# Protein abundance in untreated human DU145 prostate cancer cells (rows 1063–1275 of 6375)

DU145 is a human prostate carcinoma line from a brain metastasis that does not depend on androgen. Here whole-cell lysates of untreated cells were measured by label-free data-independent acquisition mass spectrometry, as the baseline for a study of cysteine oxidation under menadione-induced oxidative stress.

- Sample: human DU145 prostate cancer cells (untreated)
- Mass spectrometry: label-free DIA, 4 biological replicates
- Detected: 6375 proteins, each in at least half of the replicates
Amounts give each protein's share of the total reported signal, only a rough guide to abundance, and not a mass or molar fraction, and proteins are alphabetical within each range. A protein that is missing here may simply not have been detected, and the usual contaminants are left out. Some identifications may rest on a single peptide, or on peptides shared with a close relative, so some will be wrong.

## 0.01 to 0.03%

| gene name | protein name |
| --- | --- |
| ABCF2 | ATP-binding cassette sub-family F member 2 |
| ABHD14B | Putative protein-lysine deacylase ABHD14B |
| ACOT7 | Cytosolic acyl coenzyme A thioester hydrolase |
| ACTL6A | Actin-like protein 6A |
| AGFG1 | Arf-GAP domain and FG repeat-containing protein 1 |
| AIMP1 | Aminoacyl tRNA synthase complex-interacting multifunctional protein 1 |
| AKR7A2 | Aflatoxin B1 aldehyde reductase member 2 |
| ALDOC | Fructose-bisphosphate aldolase C |
| AP1B1 | AP-1 complex subunit beta-1 |
| AP1G1 | AP-1 complex subunit gamma-1 |
| APEX1 | DNA repair nuclease/redox regulator APEX1 |
| ARHGAP1 | Rho GTPase-activating protein 1 |
| ARHGEF1 | Rho guanine nucleotide exchange factor 1 |
| ARL8B | ADP-ribosylation factor-like protein 8B |
| ATP5PF | ATP synthase peripheral stalk subunit F6, mitochondrial |
| ATP6V1C1 | V-type proton ATPase subunit C 1 |
| BCAT1 | Branched-chain-amino-acid aminotransferase, cytosolic |
| BET1 | BET1 homolog |
| CAPG | Macrophage-capping protein |
| CAVIN2 | Caveolae-associated protein 2 |
| CD63 | CD63 antigen |
| CDC123 | Translation initiation factor eIF2 assembly protein |
| CDC42 | Cell division control protein 42 homolog |
| CHERP | Calcium homeostasis endoplasmic reticulum protein |
| CHMP2A | Charged multivesicular body protein 2a |
| CHORDC1 | Cysteine and histidine-rich domain-containing protein 1 |
| CIAPIN1 | Anamorsin |
| CLIP1 | CAP-Gly domain-containing linker protein 1 |
| CMBL | Carboxymethylenebutenolidase homolog |
| COMT | Catechol O-methyltransferase |
| CORO1B | Coronin-1B |
| COX6C | Cytochrome c oxidase subunit 6C |
| COX7A2 | Cytochrome c oxidase subunit 7A2, mitochondrial |
| COX7A2L | Cytochrome c oxidase subunit 7A2-like, mitochondrial |
| CSNK1A1 | Casein kinase I isoform alpha |
| CTBP1 | C-terminal-binding protein 1 |
| CTSL | Procathepsin L |
| CUTC | Copper homeostasis protein cutC homolog |
| CYB5B | Cytochrome b5 type B |
| CYC1 | Cytochrome c1, heme protein, mitochondrial |
| CYRIB | CYFIP-related Rac1 interactor B |
| DBI | Acyl-CoA-binding protein |
| DCTPP1 | dCTP pyrophosphatase 1 |
| DDX46 | Probable ATP-dependent RNA helicase DDX46 |
| DDX6 | Probable ATP-dependent RNA helicase DDX6 |
| DEK | Protein DEK |
| DIABLO | Diablo IAP-binding mitochondrial protein |
| DLG1 | Disks large homolog 1 |
| DNAJB12 | DnaJ homolog subfamily B member 12 |
| DNAJC7 | DnaJ homolog subfamily C member 7 |
| DPP3 | Dipeptidyl peptidase 3 |
| DTYMK | Thymidylate kinase |
| DYNC1LI1 | Cytoplasmic dynein 1 light intermediate chain 1 |
| EBNA1BP2 | Probable rRNA-processing protein EBP2 |
| EDIL3 | EGF-like repeat and discoidin I-like domain-containing protein 3 |
| EHD4 | EH domain-containing protein 4 |
| EIF3D | Eukaryotic translation initiation factor 3 subunit D |
| EIF4A2 | Eukaryotic initiation factor 4A-II |
| EIF5B | Eukaryotic translation initiation factor 5B |
| EP400 | E1A-binding protein p400 |
| EPHA2 | Ephrin type-A receptor 2 |
| FBRSL1 | Fibrosin-1-like protein |
| FUBP3 | Far upstream element-binding protein 3 |
| G3BP2 | Ras GTPase-activating protein-binding protein 2 |
| GHITM | Growth hormone-inducible transmembrane protein |
| GIPC1 | PDZ domain-containing protein GIPC1 |
| GLG1 | Golgi apparatus protein 1 |
| GMPPA | Mannose-1-phosphate guanylyltransferase regulatory subunit alpha |
| GNA11 | Guanine nucleotide-binding protein subunit alpha-11 |
| GNAI2 | Guanine nucleotide-binding protein G(i) subunit alpha-2 |
| GNPNAT1 | Glucosamine 6-phosphate N-acetyltransferase |
| GPRC5A | Retinoic acid-induced protein 3 |
| GTPBP4 | GTP-binding protein 4 |
| HINT2 | Adenosine 5'-monophosphoramidase HINT2 |
| HLA-C | HLA class I histocompatibility antigen, C alpha chain |
| HNRNPUL2 | Heterogeneous nuclear ribonucleoprotein U-like protein 2 |
| HP1BP3 | Heterochromatin protein 1-binding protein 3 |
| HSD17B11 | Estradiol 17-beta-dehydrogenase 11 |
| HTATIP2 | Protein HTATIP2 |
| IDH3A | Isocitrate dehydrogenase [NAD] subunit alpha, mitochondrial |
| IPO9 | Importin-9 |
| LSM4 | U6 snRNA-associated Sm-like protein LSm4 |
| LSM6 | U6 snRNA-associated Sm-like protein LSm6 |
| LSM7 | U6 snRNA-associated Sm-like protein LSm7 |
| MAP2K1 | Dual specificity mitogen-activated protein kinase kinase 1 |
| MAT2B | Methionine adenosyltransferase 2 subunit beta |
| MFF | Mitochondrial fission factor |
| MLEC | Malectin |
| MOGS | Mannosyl-oligosaccharide glucosidase |
| MRPS22 | Small ribosomal subunit protein mS22 |
| MT-ATP6 | ATP synthase F(0) complex subunit a |
| MT-ND4 | NADH-ubiquinone oxidoreductase chain 4 |
| MTREX | Exosome RNA helicase MTR4 |
| MYCBP | c-Myc-binding protein |
| MYEF2 | Myelin expression factor 2 |
| MYH10 | Myosin-10 |
| NAA15 | N-alpha-acetyltransferase 15, NatA auxiliary subunit |
| NAA50 | N-alpha-acetyltransferase 50 |
| NAT10 | RNA cytidine acetyltransferase |
| NCOR2 | Nuclear receptor corepressor 2 |
| NDUFA2 | NADH dehydrogenase [ubiquinone] 1 alpha subcomplex subunit 2 |
| NOMO1 | BOS complex subunit NOMO1 |
| NOP10 | H/ACA ribonucleoprotein complex subunit 3 |
| NOP56 | Nucleolar protein 56 |
| NPTN | Neuroplastin |
| NSFL1C | NSFL1 cofactor p47 |
| NT5DC1 | 5'-nucleotidase domain-containing protein 1 |
| NUDCD2 | NudC domain-containing protein 2 |
| NUFIP2 | FMR1-interacting protein NUFIP2 |
| NUP153 | Nuclear pore complex protein Nup153 |
| NUP210 | Nuclear pore membrane glycoprotein 210 |
| NUP50 | Nuclear pore complex protein Nup50 |
| OGA | Protein O-GlcNAcase |
| OGT | UDP-N-acetylglucosamine--peptide N-acetylglucosaminyltransferase 110 kDa subunit |
| OSTF1 | Osteoclast-stimulating factor 1 |
| OXCT1 | Succinyl-CoA:3-ketoacid coenzyme A transferase 1, mitochondrial |
| PAFAH1B1 | Platelet-activating factor acetylhydrolase IB subunit beta |
| PALM2AKAP2 | PALM2-AKAP2 fusion protein |
| PAXBP1 | PAX3- and PAX7-binding protein 1 |
| PAXX | Protein PAXX |
| PCNP | PEST proteolytic signal-containing nuclear protein |
| PDCD2 | Programmed cell death protein 2 |
| PDHA1 | Pyruvate dehydrogenase E1 component subunit alpha, somatic form, mitochondrial |
| PDLIM2 | PDZ and LIM domain protein 2 |
| PDXK | Pyridoxal kinase |
| PFDN4 | Prefoldin subunit 4 |
| PFDN6 | Prefoldin subunit 6 |
| PFKL | ATP-dependent 6-phosphofructokinase, liver type |
| PGAM5 | Serine/threonine-protein phosphatase PGAM5, mitochondrial |
| PGLS | 6-phosphogluconolactonase |
| PGM2 | Phosphopentomutase |
| PLP2 | Proteolipid protein 2 |
| PLS1 | Plastin-1 |
| PPAT | Amidophosphoribosyltransferase |
| PPIF | Peptidyl-prolyl cis-trans isomerase F, mitochondrial |
| PPM1G | Protein phosphatase 1G |
| PPP1CB | Serine/threonine-protein phosphatase PP1-beta catalytic subunit |
| PPP4R1 | Serine/threonine-protein phosphatase 4 regulatory subunit 1 |
| PRKAA1 | 5'-AMP-activated protein kinase catalytic subunit alpha-1 |
| PROCR | Endothelial protein C receptor |
| PRPS1 | Ribose-phosphate pyrophosphokinase 1 |
| PSMD7 | 26S proteasome non-ATPase regulatory subunit 7 |
| PSME2 | Proteasome activator complex subunit 2 |
| PTGR1 | Prostaglandin reductase 1 |
| PTRHD1 | Putative peptidyl-tRNA hydrolase PTRHD1 |
| PXN | Paxillin |
| PYGB | Glycogen phosphorylase, brain form |
| QNG1 | Queuosine 5'-phosphate N-glycosylase/hydrolase |
| RAB10 | Ras-related protein Rab-10 |
| RAB18 | Ras-related protein Rab-18 |
| RAB1B | Ras-related protein Rab-1B |
| RAB2A | Ras-related protein Rab-2A |
| RANBP2 | E3 SUMO-protein ligase RanBP2 |
| RAP1BL | Ras-related protein Rap-1b-like protein |
| RAP1GDS1 | Rap1 GTPase-GDP dissociation stimulator 1 |
| RBBP6 | E3 ubiquitin-protein ligase RBBP6 |
| RBM25 | RNA-binding protein 25 |
| RDH11 | Retinol dehydrogenase 11 |
| REXO2 | Oligoribonuclease, mitochondrial |
| RFC2 | Replication factor C subunit 2 |
| RPA1 | Replication protein A 70 kDa DNA-binding subunit |
| RPA2 | Replication protein A 32 kDa subunit |
| RRP9 | U3 small nucleolar RNA-interacting protein 2 |
| RSU1 | Ras suppressor protein 1 |
| SAFB2 | Scaffold attachment factor B2 |
| SAR1B | Small COPII coat GTPase SAR1B |
| SART3 | Spliceosome associated factor 3, U4/U6 recycling protein |
| SCAMP2 | Secretory carrier-associated membrane protein 2 |
| SCAMP3 | Secretory carrier-associated membrane protein 3 |
| SEC16A | Protein transport protein Sec16A |
| SEMA4B | Semaphorin-4B |
| SERPINB1 | Leukocyte elastase inhibitor |
| SF1 | Splicing factor 1 |
| SF3B6 | Splicing factor 3B subunit 6 |
| SGTA | Small glutamine-rich tetratricopeptide repeat-containing protein alpha |
| SLC7A5 | Large neutral amino acids transporter small subunit 1 |
| SNX12 | Sorting nexin-12 |
| SPAG5 | Sperm-associated antigen 5 |
| SPIN1 | Spindlin-1 |
| SRSF11 | Serine/arginine-rich splicing factor 11 |
| SRSF9 | Serine/arginine-rich splicing factor 9 |
| SSB | Lupus La protein |
| STAU1 | Double-stranded RNA-binding protein Staufen homolog 1 |
| STXBP2 | Syntaxin-binding protein 2 |
| SUGT1 | Protein SGT1 homolog |
| SYNGR2 | Synaptogyrin-2 |
| TCOF1 | Treacle protein |
| TECR | Very-long-chain enoyl-CoA reductase |
| TIAL1 | Nucleolysin TIAR |
| TJP1 | Tight junction protein 1 |
| TOP1 | DNA topoisomerase 1 |
| TRA2A | Transformer-2 protein homolog alpha |
| TRIP10 | Cdc42-interacting protein 4 |
| TRIP13 | Pachytene checkpoint protein 2 homolog |
| TXNDC12 | Thioredoxin domain-containing protein 12 |
| UBA6 | Ubiquitin-like modifier-activating enzyme 6 |
| UBAP2L | Ubiquitin-associated protein 2-like |
| UBE2C | Ubiquitin-conjugating enzyme E2 C |
| UBE2D3/UBE2D2 | Ubiquitin-conjugating enzyme E2 D3 |
| UBXN1 | UBX domain-containing protein 1 |
| UMPS | Uridine 5'-monophosphate synthase |
| UPF1 | Regulator of nonsense transcripts 1 |
| UQCRC1 | Cytochrome b-c1 complex subunit 1, mitochondrial |
| UQCRC2 | Cytochrome b-c1 complex subunit 2, mitochondrial |
| USO1 | General vesicular transport factor p115 |
| UTP18 | U3 small nucleolar RNA-associated protein 18 homolog |
| VBP1 | Prefoldin subunit 3 |
| VDAC3 | Non-selective voltage-gated ion channel VDAC3 |
| VPS26A | Vacuolar protein sorting-associated protein 26A |
| VPS4B | Vacuolar protein sorting-associated protein 4B |
| WDR18 | WD repeat-containing protein 18 |
| WDR43 | WD repeat-containing protein 43 |
| ZGPAT | Zinc finger CCCH-type with G patch domain-containing protein |